Title: Mus musculus Gngt2 – Guanine nucleotide-binding protein G(I)/G(S)/G(O) subunit gamma-T2

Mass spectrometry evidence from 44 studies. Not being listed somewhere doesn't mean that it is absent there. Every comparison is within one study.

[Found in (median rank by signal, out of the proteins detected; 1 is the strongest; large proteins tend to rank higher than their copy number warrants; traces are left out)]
peritoneal macrophages; #570 of 6800 (1 study)
cone photoreceptors; #300 of 1100 (1 study)
splenic red pulp macrophages; #1100 of 6400 (1 study)
bone marrow-derived macrophages (Mus musculus with Mycobacterium avium); #760 of 2100 (1 study)
mast cells; #1500 of 6600 (1 study)
retina; #1100 of 3000 (7 studies, 620 to 1500)
Hoxb8-derived macrophages; #2000 of 5100 (2 studies, 1000 to 3000)
microglia; #2200 of 6300 (7 studies, 520 to 4900)
peritoneal exudate cells; #2400 of 4700 (1 study)
diaphragm; #3200 of 6100 (1 study)
lung; #3400 of 6300 (9 studies, middle half 1900 to 4200)
heart; #2700 of 4100 (2 studies, 2200 to 3200)
liver sinusoidal endothelial cells; #3800 of 6500 (1 study)
liver; #4200 of 6600 (3 studies, 2200 to 4600)
spleen; #5000 of 8300 (5 studies, 2500 to 5500)

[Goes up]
Psmb7 knockout vs ROSA control knockout, both stimulated with LPS, in RAW264.7-Dox-Cas9 mouse macrophage cells with Cas9 induced by doxycycline: 1.5-fold (n=3)
4 weeks vs 1 week of age, in spleen of C57BL/6J mice: 3.1-fold (n=10)
cold (5 °C) vs thermoneutral (30 °C), 3 weeks, in subcutaneous white adipose tissue of male C57BL/6J mice: 1.5-fold (n=5)

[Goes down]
LPS + IL-4 stimulation vs naive, in primary B cells from mouse lymph nodes, activated in culture: quantified only in naive (n=3)
methyl beta-cyclodextrin (24 h) vs vehicle, in membrane fraction of bone marrow cells from INR leukemic mice cultured ex vivo: 1.7-fold (n=3)
CD3/CD28 stimulation for 48 h vs not stimulated, Foxk1 knockout, in CD8+ T cells from wild-type mice: quantified only in KO unstimulated (n=4)
bleomycin (21 days) vs PBS, in wild type, in lung of adult C57BL/6J mice: 1.4-fold (n=3)
APP NL-G-F knock-in vs wild type, 12 months old, in CD11b-positive microglia isolated from cerebrum of mice: 2.1-fold (n=3)
24 h 2D culture of primary hepatocytes vs whole liver, in primary hepatocytes isolated from liver of adult male C57BL/6NTac mice and 2D-cultured vs liver of adult male C57BL/6NTac mice: 8.3-fold (n=8)
rd10 retinal degeneration vs wild type, in retinas of young adult C57BL/6J mice raised in the dark until P28 then in cyclic light: 2-fold (n=6)

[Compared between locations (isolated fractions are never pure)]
sorted mast cells vs total peritoneal exudate cells, in Mus musculus: 4.2-fold lower (n=6)